Cricetulus griseus H671_3g10393 – Annexin

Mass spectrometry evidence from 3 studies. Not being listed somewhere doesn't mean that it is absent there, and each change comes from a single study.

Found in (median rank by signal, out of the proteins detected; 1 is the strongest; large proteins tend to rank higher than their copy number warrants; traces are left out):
- CHO cells: rank 10 of 1100 (1 study)
- V79 cells: rank 42 of 2200 (1 study)

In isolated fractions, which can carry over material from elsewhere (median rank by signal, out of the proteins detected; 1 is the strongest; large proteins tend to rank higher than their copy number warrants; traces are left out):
- CHO cells, subcellular fractions pooled: rank 130 of 4600 (1 study)

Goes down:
- concentrated feed (hyperosmolality) vs control medium addition, day 8, in CHO DP-12 cells in fed-batch suspension culture, day 8: 1.6-fold (n=4)